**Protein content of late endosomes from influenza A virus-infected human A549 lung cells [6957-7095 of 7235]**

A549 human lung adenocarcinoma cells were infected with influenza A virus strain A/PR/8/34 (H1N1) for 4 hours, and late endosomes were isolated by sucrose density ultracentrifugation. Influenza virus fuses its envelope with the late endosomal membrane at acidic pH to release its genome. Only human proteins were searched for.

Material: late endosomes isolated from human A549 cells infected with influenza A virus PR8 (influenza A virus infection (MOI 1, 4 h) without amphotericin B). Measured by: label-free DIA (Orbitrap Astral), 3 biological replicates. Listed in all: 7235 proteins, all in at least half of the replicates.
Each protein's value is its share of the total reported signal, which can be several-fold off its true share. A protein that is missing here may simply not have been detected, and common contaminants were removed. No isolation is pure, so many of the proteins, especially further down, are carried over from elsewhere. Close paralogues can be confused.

| gene | protein id | name | amount (ppm) | seen in | annotated in |
| --- | --- | --- | --- | --- | --- |
| DSCC1 | Q9BVC3 | Sister chromatid cohesion protein DCC1 | 2.1 | 3/3 | nucleus |
| DPH6 | Q7L8W6 | Diphthine--ammonia ligase | 2.1 | 3/3 |  |
| PLXNA3 | P51805 | Plexin-A3 | 2.1 | 3/3 | cell membrane |
| ODF2 | Q5BJF6 | Outer dense fiber protein 2 | 2.1 | 2/3 | cytoplasm and cytoskeleton |
| C1R | P00736 | Complement C1r subcomponent | 2.1 | 2/3 | secreted and cell surface |
| FCHSD2 | O94868 | F-BAR and double SH3 domains protein 2 | 2.1 | 2/3 | cytoplasm and cell junction |
| RNASEL | Q05823 | 2-5A-dependent ribonuclease | 2.1 | 3/3 | cytoplasm and mitochondrion |
| FER1L5 | A0AVI2 | Fer-1-like protein 5 | 2.1 | 2/3 | cell membrane and membrane |
| POLA1 | P09884 | DNA polymerase alpha catalytic subunit | 2.1 | 2/3 | nucleus and cytoplasm |
| MARF1 | Q9Y4F3 | Meiosis regulator and mRNA stability factor 1 | 2.1 | 3/3 | peroxisome |
| MAPKAP1 | Q9BPZ7 | Target of rapamycin complex 2 subunit MAPKAP1 | 2.1 | 2/3 | cell membrane and endoplasmic reticulum |
| RASA4 | O43374 | Ras GTPase-activating protein 4 | 2.1 | 3/3 | cytoplasm and cytosol |
| SNRNP27 | Q8WVK2 | U4/U6.U5 small nuclear ribonucleoprotein 27 kDa protein | 2.1 | 3/3 | nucleus |
| PRXL2C | Q7RTV5 | Peroxiredoxin-like 2C | 2.1 | 3/3 |  |
| RRS1 | Q15050 | Ribosome biogenesis regulatory protein homolog | 2.1 | 2/3 | nucleus and nucleolus |
| ZDHHC1 | I3L202 | Palmitoyltransferase | 2 | 3/3 |  |
| KIF22 | Q14807 | Kinesin-like protein KIF22 | 2 | 3/3 | nucleus and cytoplasm |
| CRLF3 | Q8IUI8 | Cytokine receptor-like factor 3 | 2 | 3/3 | cytoplasm |
| NT5C | Q8TCD5 | 5'(3')-deoxyribonucleotidase, cytosolic type | 2 | 2/3 | cytoplasm |
| CERS1 | P27544 | Ceramide synthase 1 | 2 | 3/3 | endoplasmic reticulum |
| CWC27 | Q6UX04 | Spliceosome-associated protein CWC27 homolog | 2 | 2/3 | nucleus |
| MARK1 | Q9P0L2 | Serine/threonine-protein kinase MARK1 | 2 | 3/3 | cell membrane and cytoplasm |
| ZNF511 | Q8NB15 | Zinc finger protein 511 | 2 | 3/3 | nucleus |
| HAPLN3 | Q96S86 | Hyaluronan and proteoglycan link protein 3 | 2 | 2/3 | secreted and extracellular space |
| BRIX1 | Q8TDN6 | Ribosome biogenesis protein BRX1 homolog | 2 | 2/3 | nucleus and nucleolus |
| TUB | P50607 | Tubby protein homolog | 2 | 3/3 | cytoplasm and nucleus |
| RTF2 | Q9BY42 | Replication termination factor 2 | 2 | 2/3 | chromosome |
| TBC1D19 | Q8N5T2 | TBC1 domain family member 19 | 2 | 3/3 |  |
| UPP1 | Q16831 | Uridine phosphorylase 1 | 2 | 3/3 |  |
| RNF2 | Q99496 | E3 ubiquitin-protein ligase RING2 | 2 | 3/3 | nucleus and cytoplasm |
| CRTC1 | Q6UUV9 | CREB-regulated transcription coactivator 1 | 2 | 3/3 | cytoplasm and nucleus |
| EVC | P57679 | EvC complex member EVC | 2 | 3/3 | cell membrane and cytoplasm |
| B7Z390 | B7Z390 | cDNA FLJ53336, highly similar to ADAM 15 | 2 | 3/3 |  |
| RWDD4 | Q6NW29 | RWD domain-containing protein 4 | 2 | 2/3 |  |
| PLEKHO2 | Q8TD55 | Pleckstrin homology domain-containing family O member 2 | 2 | 2/3 |  |
| MRPS9 | P82933 | Small ribosomal subunit protein uS9m | 2 | 3/3 | mitochondrion |
| PIGL | Q9Y2B2 | N-acetylglucosaminyl-phosphatidylinositol de-N-acetylase | 2 | 2/3 | endoplasmic reticulum |
| RPP40 | O75818 | Ribonuclease P protein subunit p40 | 2 | 3/3 | nucleus and nucleolus |
| GIGYF1 | O75420 | GRB10-interacting GYF protein 1 | 2 | 3/3 |  |
| DIXDC1 | Q155Q3 | Dixin | 2 | 3/3 | cell junction and focal adhesion |
| MECR | Q9BV79 | Enoyl-[acyl-carrier-protein] reductase, mitochondrial | 1.9 | 3/3 | mitochondrion and cytoplasm |
| LGR5 | O75473 | Leucine-rich repeat-containing G-protein coupled receptor 5 | 1.9 | 2/3 | cell membrane and Golgi |
| CENPE | Q02224 | Centromere-associated protein E | 1.9 | 3/3 | chromosome and centromere |
| STXBP6 | Q8NFX7 | Syntaxin-binding protein 6 | 1.9 | 3/3 | cytoplasm and membrane |
| CRADD | P78560 | Death domain-containing protein CRADD | 1.9 | 2/3 | cytoplasm and nucleus |
| B2R5J1 | B2R5J1 | Gamma-aminobutyric acid receptor-associated protein | 1.9 | 2/3 |  |
| HAUS7 | Q99871 | HAUS augmin-like complex subunit 7 | 1.9 | 3/3 | cytoplasm and cytoskeleton |
| PREPL | Q4J6C6 | Prolyl endopeptidase-like | 1.9 | 2/3 | cytoplasm and cytosol |
| TENT4B | Q8NDF8 | Terminal nucleotidyltransferase 4B | 1.9 | 3/3 | nucleus and nucleolus |
| IMUP | Q9GZP8 | Immortalization up-regulated protein | 1.9 | 2/3 | nucleus |
| WDR37 | Q9Y2I8 | WD repeat-containing protein 37 | 1.9 | 3/3 | cytoplasm and nucleus |
| TTC9 | Q92623 | Tetratricopeptide repeat protein 9A | 1.9 | 2/3 |  |
| CWC25 | Q9NXE8 | Pre-mRNA-splicing factor CWC25 homolog | 1.9 | 3/3 | nucleus |
| PRRT3 | Q5FWE3 | Proline-rich transmembrane protein 3 | 1.9 | 2/3 | membrane |
| MID1IP1 | Q9NPA3 | Mid1-interacting protein 1 | 1.9 | 2/3 | nucleus and cytoplasm |
| KLHL36 | Q8N4N3 | Kelch-like protein 36 | 1.9 | 2/3 |  |
| ARHGEF39 | Q8N4T4 | Rho guanine nucleotide exchange factor 39 | 1.9 | 2/3 | cell membrane |
| POLB | P06746 | DNA polymerase beta | 1.9 | 2/3 | nucleus and cytoplasm |
| METTL1 | Q9UBP6 | tRNA (guanine-N(7)-)-methyltransferase | 1.9 | 3/3 | nucleus |
| C2CD2 | Q9Y426 | C2 domain-containing protein 2 | 1.9 | 3/3 | membrane |
| RPS6KA6 | Q9UK32 | Ribosomal protein S6 kinase alpha-6 | 1.8 | 2/3 | cytoplasm and cytosol |
| HMG20B | Q9P0W2 | SWI/SNF-related matrix-associated actin-dependent regulator of chromatin subfamily E member 1-related | 1.8 | 2/3 | nucleus and chromosome |
| HK2 | P52789 | Hexokinase-2 | 1.8 | 2/3 | mitochondrion and cytoplasm |
| TMEM39B | Q9GZU3 | Transmembrane protein 39B | 1.8 | 3/3 | endoplasmic reticulum |
| DDA1 | Q9BW61 | DET1- and DDB1-associated protein 1 | 1.8 | 2/3 |  |
| TOE1 | Q96GM8 | Target of EGR1 protein 1 | 1.8 | 3/3 | nucleus and nucleolus |
| CNOT6 | Q9ULM6 | CCR4-NOT transcription complex subunit 6 | 1.8 | 2/3 | cytoplasm and nucleus |
| CDV3 | Q9UKY7 | Protein CDV3 homolog | 1.8 | 3/3 | cytoplasm |
| MADD | Q8WXG6 | MAP kinase-activating death domain protein | 1.8 | 3/3 | cell membrane and cytoplasm |
| PPIL2 | Q13356 | RING-type E3 ubiquitin-protein ligase PPIL2 | 1.8 | 3/3 | nucleus |
| CDC20 | Q12834 | Cell division cycle protein 20 homolog | 1.8 | 3/3 | cytoplasm and cytoskeleton |
| MRPL14 | Q6P1L8 | Large ribosomal subunit protein uL14m | 1.8 | 2/3 | mitochondrion |
| DHX34 | Q14147 | Probable ATP-dependent RNA helicase DHX34 | 1.8 | 3/3 |  |
| GMIP | Q9P107 | GEM-interacting protein | 1.8 | 3/3 |  |
| POLR3K | Q9Y2Y1 | DNA-directed RNA polymerase III subunit RPC10 | 1.8 | 3/3 | nucleus |
| MIPOL1 | Q8TD10 | Mirror-image polydactyly gene 1 protein | 1.8 | 2/3 |  |
| ELL | P55199 | RNA polymerase II elongation factor ELL | 1.8 | 2/3 | nucleus and cajal body |
| STK25 | O00506 | Serine/threonine-protein kinase 25 | 1.8 | 2/3 | cytoplasm and Golgi |
| TEFM | Q96QE5 | Transcription elongation factor, mitochondrial | 1.8 | 2/3 | mitochondrion |
| EFNA1 | P20827 | Ephrin-A1 | 1.8 | 3/3 | cell membrane and secreted |
| DHX40 | Q8IX18 | Probable ATP-dependent RNA helicase DHX40 | 1.7 | 3/3 |  |
| RIT1 | Q92963 | GTP-binding protein Rit1 | 1.7 | 2/3 | cell membrane |
| KLHDC2 | Q9Y2U9 | Kelch domain-containing protein 2 | 1.7 | 2/3 | nucleus |
| PALMD | Q9NP74 | Palmdelphin | 1.7 | 2/3 | cytoplasm and cell projection |
| FIBCD1 | Q8N539 | Fibrinogen C domain-containing protein 1 | 1.7 | 2/3 | membrane |
| STC2 | O76061 | Stanniocalcin-2 | 1.7 | 3/3 | secreted |
| WNT5A | P41221 | Protein Wnt-5a | 1.7 | 3/3 | secreted and extracellular space |
| INPP5B | P32019 | Type II inositol 1,4,5-trisphosphate 5-phosphatase | 1.7 | 3/3 | cytoplasm and cytosol |
| SETDB1 | Q15047 | Histone-lysine N-methyltransferase SETDB1 | 1.7 | 3/3 | nucleus and cytoplasm |
| NUDT14 | O95848 | Uridine diphosphate glucose pyrophosphatase NUDT14 | 1.7 | 2/3 | cytoplasm |
| CRYBG1 | Q9Y4K1 | Beta/gamma crystallin domain-containing protein 1 | 1.7 | 2/3 |  |
| CACNB3 | P54284 | Voltage-dependent L-type calcium channel subunit beta-3 | 1.7 | 2/3 | cytoplasm |
| WDSUB1 | Q8N9V3 | WD repeat, SAM and U-box domain-containing protein 1 | 1.7 | 2/3 |  |
| NDUFAF7 | Q7L592 | Protein arginine methyltransferase NDUFAF7, mitochondrial | 1.7 | 2/3 | mitochondrion |
| LTBP1 | Q14766 | Latent-transforming growth factor beta-binding protein 1 | 1.7 | 2/3 | secreted and extracellular space |
| RGS12 | O14924 | Regulator of G-protein signaling 12 | 1.7 | 2/3 | nucleus and cytoplasm |
| ANKRD54 | Q6NXT1 | Ankyrin repeat domain-containing protein 54 | 1.7 | 2/3 | nucleus and cytoplasm |
| RWDD2B | P57060 | RWD domain-containing protein 2B | 1.7 | 3/3 |  |
| FSTL4 | Q6MZW2 | Follistatin-related protein 4 | 1.7 | 3/3 | secreted |
| BOLA3 | Q53S33 | BolA-like protein 3 | 1.7 | 2/3 | mitochondrion |
| FBXO30 | Q8TB52 | F-box only protein 30 | 1.7 | 3/3 |  |
| KBTBD11 | O94819 | Kelch repeat and BTB domain-containing protein 11 | 1.7 | 3/3 |  |
| HEATR3 | Q7Z4Q2 | HEAT repeat-containing protein 3 | 1.7 | 2/3 |  |
| COQ5 | Q5HYK3 | 2-methoxy-6-polyprenyl-1,4-benzoquinol methylase, mitochondrial | 1.7 | 3/3 | mitochondrion |
| DTL | Q9NZJ0 | Denticleless protein homolog | 1.7 | 2/3 | nucleus and cytoplasm |
| SLC30A4 | O14863 | Probable proton-coupled zinc antiporter SLC30A4 | 1.7 | 2/3 | endosome membrane and late endosome membrane |
| TMED8 | Q6PL24 | Protein TMED8 | 1.6 | 3/3 |  |
| TMEM11 | P17152 | Transmembrane protein 11, mitochondrial | 1.6 | 3/3 | mitochondrion |
| MNAT1 | P51948 | CDK-activating kinase assembly factor MAT1 | 1.6 | 3/3 | nucleus |
| BUD31 | P41223 | Protein BUD31 homolog | 1.6 | 3/3 | nucleus |
| BRAP | Q7Z569 | BRCA1-associated protein | 1.6 | 2/3 | cytoplasm |
| ZC3H18 | Q86VM9 | Zinc finger CCCH domain-containing protein 18 | 1.6 | 3/3 | nucleus |
| RNF123 | Q5XPI4 | E3 ubiquitin-protein ligase RNF123 | 1.6 | 2/3 | cytoplasm |
| SYT13 | Q7L8C5 | Synaptotagmin-13 | 1.6 | 2/3 | membrane |
| RPAP2 | Q8IXW5 | Putative RNA polymerase II subunit B1 CTD phosphatase RPAP2 | 1.6 | 2/3 | cytoplasm and nucleus |
| TMEM9B | Q9NQ34 | Transmembrane protein 9B | 1.6 | 2/3 | lysosome and early endosome membrane |
| SOWAHC | Q53LP3 | Ankyrin repeat domain-containing protein SOWAHC | 1.6 | 2/3 |  |
| RPUSD2 | Q8IZ73 | Pseudouridylate synthase RPUSD2 | 1.6 | 2/3 |  |
| CPNE7 | Q9UBL6 | Copine-7 | 1.6 | 2/3 | cytoplasm and nucleus |
| CNKSR3 | Q6P9H4 | Connector enhancer of kinase suppressor of ras 3 | 1.6 | 2/3 | cytoplasm and apical cell membrane |
| GSE1 | Q14687 | Genetic suppressor element 1 | 1.6 | 2/3 |  |
| SMOX | Q9NWM0 | Spermine oxidase | 1.6 | 2/3 | cytoplasm and nucleus |
| SUSD5 | O60279 | Sushi domain-containing protein 5 | 1.6 | 3/3 | membrane |
| POMT2 | Q9UKY4 | Protein O-mannosyl-transferase 2 | 1.6 | 3/3 | endoplasmic reticulum |
| XYLT1 | Q86Y38 | Xylosyltransferase 1 | 1.6 | 3/3 | Golgi and secreted |
| KIF20B | Q96Q89 | Kinesin-like protein KIF20B | 1.6 | 3/3 | nucleus and cytoplasm |
| RFX5 | P48382 | DNA-binding protein RFX5 | 1.6 | 2/3 | nucleus |
| NUP58 | Q9BVL2 | Nucleoporin p58/p45 | 1.6 | 2/3 | nucleus and nuclear pore complex |
| RRP36 | Q96EU6 | Ribosomal RNA processing protein 36 homolog | 1.6 | 2/3 | nucleus and nucleolus |
| GNPNAT1 | Q96EK6 | Glucosamine 6-phosphate N-acetyltransferase | 1.6 | 2/3 | Golgi and endosome membrane |
| ORAI3 | Q9BRQ5 | Protein orai-3 | 1.6 | 2/3 | cell membrane |
| FHIP1B | Q8N612 | FHF complex subunit HOOK-interacting protein 1B | 1.5 | 3/3 |  |
| ARNT | P27540 | Aryl hydrocarbon receptor nuclear translocator | 1.5 | 3/3 | nucleus |
| SLC44A3 | Q8N4M1 | Choline transporter-like protein 3 | 1.5 | 3/3 | membrane |
| B3GALNT2 | Q8NCR0 | UDP-GalNAc:beta-1,3-N-acetylgalactosaminyltransferase 2 | 1.5 | 3/3 | Golgi and endoplasmic reticulum |
| WWTR1 | Q9GZV5 | WW domain-containing transcription regulator protein 1 | 1.5 | 2/3 | nucleus and cytoplasm |
| PHLDB3 | Q6NSJ2 | Pleckstrin homology-like domain family B member 3 | 1.5 | 2/3 |  |
| PCDHA12 | Q9UN75 | Protocadherin alpha-12 | 1.5 | 3/3 | cell membrane |
| SPANXB1 | Q9NS25 | Sperm protein associated with the nucleus on the X chromosome B1 | 1.5 | 2/3 | cytoplasm and nucleus |